## Protein inventory of mature somatic embryos of Douglas fir (Pseudotsuga menziesii) (1 to 261 of 3132)

Somatic embryos are embryos produced in tissue culture from an embryogenic cell line rather than from fertilisation. Here an embryogenic Douglas fir line started from immature zygotic embryos was placed on maturation medium until the embryos matured, and their total protein was analysed by label-free shotgun proteomics against predicted Douglas fir gene models.

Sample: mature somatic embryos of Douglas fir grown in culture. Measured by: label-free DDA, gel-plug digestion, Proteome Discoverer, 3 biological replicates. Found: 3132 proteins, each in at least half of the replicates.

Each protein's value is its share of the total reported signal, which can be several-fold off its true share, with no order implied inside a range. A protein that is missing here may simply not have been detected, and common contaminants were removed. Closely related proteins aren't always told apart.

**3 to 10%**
  PSME_00010512-RA (vicilin-like antimicrobial peptides 2-2, partial)

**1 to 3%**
  PSME_00003829-RA
  PSME_00010514-RA (vicilin-like antimicrobial peptides 2-2, partial)
  PSME_00010516-RA (vicilin-like antimicrobial peptides 2-2, partial)
  PSME_00012089-RA (phospholipase D alpha 1-like)
  PSME_00019361-RA (oleosin 1)
  PSME_00026698-RA (vicilin-like antimicrobial peptides 2-2)
  PSME_00028642-RA (aspartate aminotransferase, cytoplasmic)
  PSME_00043347-RA (vicilin-like antimicrobial peptides 2-2)
  PSME_00043398-RA (glucose and ribitol dehydrogenase homolog 1 isoform X1)
  PSME_00046026-RA (laccase-7-like)

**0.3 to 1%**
  PSME_00001070-RA (Alcohol dehydrogenase 1)
  PSME_00004940-RA (stromal 70 kDa heat shock-related protein, chloroplastic-like)
  PSME_00005982-RA (peroxygenase 1)
  PSME_00007202-RA (protein BONZAI 3)
  PSME_00007809-RA (double-stranded RNA-binding protein 8-like)
  PSME_00011955-RA (enolase 2)
  PSME_00012705-RA (18.1 kDa class I heat shock protein-like)
  PSME_00013040-RA (ATP synthase subunit beta, mitochondrial)
  PSME_00015353-RA
  PSME_00015394-RA (glyceraldehyde-3-phosphate dehydrogenase GAPCP2, chloroplastic)
  PSME_00020262-RA (histone H3.2)
  PSME_00026699-RA (vegetative cell wall protein gp1)
  PSME_00027607-RA (tubulin beta-1 chain)
  PSME_00028204-RA (3-demethylubiquinone-9 3-methyltransferase domain protein)
  PSME_00031420-RA (protein BONZAI 1-like)
  PSME_00033660-RA (probable histone H2A.7)
  PSME_00033899-RA (protein FLX-like 3)
  PSME_00037040-RA (protein MOTHER of FT and TF 1)
  PSME_00038002-RA (UF642 l-GalL-responsive protein 1)
  PSME_00039826-RA (probable fructose-bisphosphate aldolase 3, chloroplastic)
  PSME_00039876-RA (early nodulin-like protein 2)
  PSME_00042167-RA (transketolase, chloroplastic)
  PSME_00044050-RA (peptidyl-prolyl cis-trans isomerase)
  PSME_00047489-RA (elongation factor 1-alpha isoform 1)
  PSME_00049840-RA (heat shock protein 90-2-like)
  PSME_00055207-RA (heat shock cognate 70 kDa protein 2-like)
  PSME_00055637-RA (heat shock protein, putative)

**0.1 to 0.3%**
  ALDOA (Fructose-bisphosphate aldolase A)
  PSME_00000058-RA (chaperonin 60 subunit beta 2, chloroplastic isoform X2)
  PSME_00000339-RA (60S ribosomal protein L11-1-like)
  PSME_00000376-RA (probable histone H2B.1-like)
  PSME_00000380-RA (histone H2B-like)
  PSME_00000452-RA (alcohol dehydrogenase class-3)
  PSME_00000532-RA (ketol-acid reductoisomerase, chloroplastic)
  PSME_00001055-RA (70 kDa peptidyl-prolyl isomerase-like isoform X1)
  PSME_00001072-RA (alcohol dehydrogenase-like)
  PSME_00001141-RA (cystatin-1 isoform X1)
  PSME_00001282-RA (ZCN9 protein)
  PSME_00001293-RA (protein FLX-like 2)
  PSME_00001751-RA (UBP1-associated protein 2C-like)
  PSME_00001930-RA (alanine aminotransferase 2)
  PSME_00002038-RA (protein disulfide-isomerase)
  PSME_00002140-RA (actin)
  PSME_00002216-RA (formin-like protein 5)
  PSME_00003123-RA (glucose and ribitol dehydrogenase homolog 1-like precursor)
  PSME_00003827-RA (3-ketoacyl-CoA thiolase 2, peroxisomal)
  PSME_00003830-RA
  PSME_00003897-RA (protein argonaute 10, partial)
  PSME_00004341-RA (11-beta-hydroxysteroid dehydrogenase 1B)
  PSME_00004342-RA (11-beta-hydroxysteroid dehydrogenase 1B)
  PSME_00004511-RA (KH domain-containing protein At4g18375-like isoform X2)
  PSME_00004599-RA (alanine--glyoxylate aminotransferase 2 homolog 1, mitochondrial)
  PSME_00004950-RA (Adenosine kinase 2)
  PSME_00005308-RA (histone deacetylase HDT2-like)
  PSME_00005366-RA (gamma carbonic anhydrase 1, mitochondrial)
  PSME_00005557-RA (cucumber peeling cupredoxin)
  PSME_00005810-RA (elongation factor 1-delta-like)
  PSME_00005905-RA (serine carboxypeptidase-like protein)
  PSME_00005939-RA (calnexin homolog)
  PSME_00006535-RA
  PSME_00006858-RA (protein argonaute 4B)
  PSME_00007036-RA (serpin-ZX)
  PSME_00007237-RA (embryonic protein DC-8)
  PSME_00007300-RA (transketolase, chloroplastic-like)
  PSME_00007414-RA (heat shock 70 kDa protein, mitochondrial)
  PSME_00007666-RA (40S ribosomal protein S20-2-like)
  PSME_00007776-RA (protein disulfide isomerase-like protein)
  PSME_00008017-RA (poly(rC)-binding protein 1 isoform X1)
  PSME_00008213-RA (histone H2A.1)
  PSME_00009823-RA (UDP-glycosyltransferase 74F2-like)
  PSME_00009882-RA (glucose-6-phosphate 1-dehydrogenase, cytoplasmic isoform)
  PSME_00009972-RA (glyceraldehyde-3-phosphate dehydrogenase, cytosolic)
  PSME_00010183-RA (Triosephosphate isomerase isoform 1)
  PSME_00010184-RA (triosphosphate isomerase-like protein)
  PSME_00010622-RA (formin-like protein 20)
  PSME_00010657-RA (probable galactinol--sucrose galactosyltransferase 6)
  PSME_00010903-RA (luminal-binding protein)
  PSME_00011984-RA (40S ribosomal protein S18 isoform X1)
  PSME_00012250-RA (1-Cys peroxiredoxin PER1)
  PSME_00013135-RA (U1 small nuclear ribonucleoprotein A-like)
  PSME_00013238-RA (phosphoglucomutase, cytoplasmic 2)
  PSME_00013947-RA (hsp70-Hsp90 organizing protein 3)
  PSME_00014556-RA (elongation factor 1-alpha isoform 1)
  PSME_00014646-RA (KH domain-containing protein At4g18375)
  PSME_00015004-RA
  PSME_00015044-RA (universal stress protein A-like protein)
  PSME_00015897-RA (60S ribosomal protein L23)
  PSME_00016408-RA (heat shock 70 kDa protein 15-like)
  PSME_00016801-RA (mitochondrial dicarboxylate/tricarboxylate transporter DTC)
  PSME_00016824-RA (putative heterogeneous nuclear ribonucleoprotein A1-like 3)
  PSME_00017098-RA (nucleoside diphosphate kinase 1)
  PSME_00018575-RA (KH domain-containing protein At4g18375)
  PSME_00019474-RA (protein WEAK CHLOROPLAST MOVEMENT UNDER BLUE LIGHT 1-like)
  PSME_00019501-RA (mitochondrial outer membrane protein porin of 36 kDa)
  PSME_00019526-RA (selenium-binding protein 1)
  PSME_00019895-RA (malate dehydrogenase, mitochondrial-like)
  PSME_00019924-RA (DAO-domain-containing protein)
  PSME_00021143-RA (citrin precursor)
  PSME_00021428-RA (putative dihydroxy-acid dehydratase, mitochondrial)
  PSME_00022272-RA (3-ketoacyl-acyl carrier protein synthase I isoform 1)
  PSME_00023023-RA (2,3-bisphosphoglycerate-independent phosphoglycerate mutase)
  PSME_00023768-RA
  PSME_00024504-RA (60S ribosomal protein L22-2)
  PSME_00024935-RA (citrin precursor)
  PSME_00025168-RA (upstream activation factor subunit UAF30-like)
  PSME_00025463-RA (peptidyl-prolyl cis-trans isomerase CYP20-2, chloroplastic)
  PSME_00025749-RA (proliferation-associated protein 2G4 isoform X1)
  PSME_00025791-RA (triosephosphate isomerase, chloroplastic)
  PSME_00026704-RA (protein YLS2-like)
  PSME_00026767-RA (glutamine synthetase cytosolic isozyme 1)
  PSME_00026916-RA (bifunctional purine biosynthesis protein, putative)
  PSME_00028051-RA (outer envelope pore protein 16-2, chloroplastic-like isoform X2)
  PSME_00029244-RA (nucleolin)
  PSME_00030425-RA (Protein disulfide-isomerase)
  PSME_00030801-RA (glycine-rich RNA-binding protein GRP1A-like)
  PSME_00030803-RA (nucleosome assembly protein 1)
  PSME_00031639-RA (zinc finger CCCH domain-containing protein 14-like)
  PSME_00032906-RA (20 kDa chaperonin, chloroplastic)
  PSME_00033571-RA (glutamate--glyoxylate aminotransferase 1)
  PSME_00033711-RA (triosephosphate isomerase, chloroplastic)
  PSME_00033803-RA (aquaporin TIP1-1-like)
  PSME_00036395-RA (NADP-dependent glyceraldehyde-3-phosphate dehydrogenase-like)
  PSME_00036730-RA (glutamate dehydrogenase 1)
  PSME_00036862-RA (thaumatin-like protein 1)
  PSME_00036946-RA (KH domain-containing protein At4g18375-like)
  PSME_00036951-RA (UBP1-associated protein 2A-like)
  PSME_00037309-RA (40S ribosomal protein S5)
  PSME_00037344-RA (17.6 kDa class I heat shock protein-like)
  PSME_00037655-RA (GTP-binding nuclear protein Ran-A1)
  PSME_00037764-RA (peptidyl-prolyl cis-trans isomerase)
  PSME_00037808-RA (mitochondrial outer membrane protein porin of 34 kDa)
  PSME_00039689-RA (malate dehydrogenase)
  PSME_00040346-RA (probable histone H2A.5)
  PSME_00040532-RA (IAP-like protein 1 isoform 5)
  PSME_00040920-RA (histone H4-like)
  PSME_00041840-RA (serine hydroxymethyltransferase 4)
  PSME_00043108-RA (eukaryotic translation elongation factor, putative)
  PSME_00044178-RA (heterogeneous nuclear ribonucleoprotein 1)
  PSME_00044294-RA (60S acidic ribosomal protein P0-like)
  PSME_00044321-RA (isoflavone reductase-like protein)
  PSME_00044639-RA (40S ribosomal protein SA)
  PSME_00044770-RA (40S ribosomal protein S11 isoform X2)
  PSME_00044851-RA (isoflavone reductase-like protein)
  PSME_00046007-RA (alpha-1,4-glucan-protein synthase)
  PSME_00046745-RA (malate dehydrogenase, mitochondrial-like)
  PSME_00047298-RA (aldose 1-epimerase-like)
  PSME_00047708-RA (universal stress protein A-like protein)
  PSME_00047859-RA (plastocyanin-like domain protein)
  PSME_00048317-RA (1-Cys peroxiredoxin PER1)
  PSME_00049252-RA (porin family protein)
  PSME_00050084-RA (60S ribosomal protein L9)
  PSME_00050693-RA (probable histone H2A.3-like isoform 1)
  PSME_00051002-RA (7-deoxyloganetin glucosyltransferase-like)
  PSME_00051003-RA (heat shock cognate 70 kDa protein 2)
  PSME_00052688-RA (embryonic protein DC-8-like isoform X1)
  PSME_00052764-RA (histone H2AX)
  PSME_00052834-RA (malate dehydrogenase, chloroplastic-like isoform X1)
  PSME_00053040-RA (60S ribosomal L12-like protein)
  PSME_00054411-RA (proteasome subunit alpha type-4)
  PSME_00054687-RA (guanine nucleotide-binding protein subunit beta-like protein)
  PSME_00056876-RA (not_annotated)
  PSME_00056914-RA (zinc finger CCCH domain-containing protein 14-like)
  PSME_00057090-RA (fasciclin-like arabinogalactan protein 8)

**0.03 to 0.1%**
  PSME_00000091-RA (dihydrolipoyl dehydrogenase, mitochondrial-like)
  PSME_00000125-RA (monocopper oxidase-like protein SKU5)
  PSME_00000476-RA (ATP-dependent chaperone ClpB)
  PSME_00000788-RA
  PSME_00000801-RA (cyclophilin, putative)
  PSME_00000846-RA (D-3-phosphoglycerate dehydrogenase 1, chloroplastic)
  PSME_00000923-RA (biotin carboxylase 1, chloroplastic)
  PSME_00001068-RA (fumarylacetoacetase-like)
  PSME_00001340-RA (succinate dehydrogenase)
  PSME_00002484-RA (pyrophosphate-dependent phosphofructokinase alpha subunit family protein)
  PSME_00002559-RA (heat shock protein 83)
  PSME_00002625-RA (acyl-CoA-binding domain-containing protein 1-like)
  PSME_00003087-RA
  PSME_00003121-RA (granule-bound starch synthase 1, chloroplastic/amyloplastic-like isoform X3)
  PSME_00003232-RA (isoflavone reductase-like protein)
  PSME_00003492-RA (polyadenylate-binding protein 2)
  PSME_00003660-RA (tubulin beta chain)
  PSME_00003753-RA (60S ribosomal protein L37a-like isoform X1)
  PSME_00004229-RA (ferredoxin-dependent glutamate synthase 1, chloroplastic/mitochondrial-like)
  PSME_00004272-RA (20 kDa chaperonin, chloroplastic)
  PSME_00004273-RA (20 kDa chaperonin, chloroplastic-like)
  PSME_00004308-RA (poly)
  PSME_00005303-RA (heat shock protein 90-1)
  PSME_00005372-RA (40S ribosomal protein S3a-like)
  PSME_00005438-RA (60S ribosomal protein L17-2)
  PSME_00005544-RA (TCP-1/cpn60 chaperonin family protein)
  PSME_00006978-RA (nucleolin)
  PSME_00007391-RA (gamma carbonic anhydrase-like 1, mitochondrial)
  PSME_00007486-RA (eukaryotic translation initiation factor 3 subunit I)
  PSME_00007624-RA (N-terminal nucleophile aminohydrolases (Ntn hydrolases) superfamily protein isoform 1)
  PSME_00007668-RA (S-formylglutathione hydrolase)
  PSME_00007702-RA (60S ribosomal protein L28-2-like)
  PSME_00008789-RA (pyruvate kinase, cytosolic isozyme)
  PSME_00009870-RA (aspartate aminotransferase, chloroplastic)
  PSME_00010571-RA (tubulin alpha chain)
  PSME_00010812-RA (endoplasmin homolog)
  PSME_00011197-RA (ras GTPase-activating protein-binding protein 1-like)
  PSME_00011241-RA (polyadenylate-binding protein RBP45-like isoform X1)
  PSME_00011759-RA (histone H3.3-like)
  PSME_00011989-RA (histone deacetylase HDT2-like)
  PSME_00013000-RA (40S ribosomal protein S12-like)
  PSME_00015805-RA (enolase 1, chloroplastic)
  PSME_00016232-RA (endoglucanase 23-like)
  PSME_00016282-RA (FAM10 family protein At4g22670)
  PSME_00016621-RA (60S ribosomal protein L17-2-like isoform X1)
  PSME_00016707-RA (ubiquitin-activating enzyme E1 2)
  PSME_00016911-RA (NADP-dependent isocitrate dehydrogenase)
  PSME_00017689-RA (pathogenesis-related protein 1-like protein)
  PSME_00017936-RA (dihydrolipoyllysine-residue acetyltransferase component 2 of pyruvate dehydrogenase complex, mitochondrial-like isoform X2)
  PSME_00018627-RA (lactoylglutathione lyase isoform X1)
  PSME_00018861-RA (T-complex protein 1 subunit theta-like)
  PSME_00019345-RA (LOW QUALITY PROTEIN: aconitate hydratase, cytoplasmic)
  PSME_00019500-RA (aspartic proteinase A1-like)
  PSME_00019786-RA (elongation factor 1-gamma)
  PSME_00020559-RA (40S ribosomal protein S27-2)
  PSME_00020743-RA (3-phosphoshikimate 1-carboxyvinyltransferase 2)
  PSME_00021602-RA (17.1 kDa class II heat shock protein)
  PSME_00022292-RA (pyruvate decarboxylase 1-like)
  PSME_00022293-RA
  PSME_00022417-RA (protein FLX-like 1)
  PSME_00024969-RA (FRIGIDA-like protein 3)
  PSME_00025051-RA (hypothetical protein GUITHDRAFT_137962)
  PSME_00025314-RA (3-ketoacyl-CoA thiolase 2, peroxisomal)
  PSME_00025508-RA (40S ribosomal protein S10)
  PSME_00028352-RA (seed biotin-containing protein SBP65)
  PSME_00028954-RA (universal stress protein A-like protein-like)
  PSME_00030732-RA (60S ribosomal protein L5)
  PSME_00031568-RA (quinone oxidoreductase PIG3)
  PSME_00033636-RA (60S ribosomal protein L18a)
  PSME_00033903-RA (L-ascorbate peroxidase, cytosolic)
  PSME_00034312-RA (putative phosphatidylglycerol/phosphatidylinositol transfer protein DDB_G0282179)
  PSME_00034436-RA (inositol-3-phosphate synthase isoform X1)
  PSME_00034734-RA (40S ribosomal protein S17)
  PSME_00036403-RA (long chain acyl-CoA synthetase 9, chloroplastic-like)
  PSME_00037374-RA (glucan endo-1,3-beta-glucosidase-like)
  PSME_00037687-RA (probable histone H2B.3)
  PSME_00038031-RA (proliferating cell nuclear antigen)
  PSME_00039064-RA (proteasome subunit beta type-7-A)
  PSME_00040849-RA (ATP synthase F1 subunit 1 (mitochondrion))
  PSME_00042401-RA (phosphoglycerate kinase, chloroplastic)
  PSME_00044756-RA (cysteine proteinase inhibitor 12-like)
  PSME_00044973-RA (60S ribosomal protein L6)
  PSME_00047416-RA
  PSME_00049260-RA (low-temperature-induced 65 kDa protein-like)
  PSME_00050271-RA (pyruvate kinase, cytosolic isozyme)
  PSME_00052028-RA (phospholipase D alpha 1)
  PSME_00056717-RA (fasciclin-like arabinogalactan protein 8)

Vicilin-like 7S storage globulins lead the list, joined by oleosin 1, the late-embryogenesis protein DC-8-like and a small heat shock protein, a profile that matches the seed-maturation programme of zygotic embryos. All material derives from a single embryogenic line, so genotype-specific features cannot be separated from those of somatic embryos in general.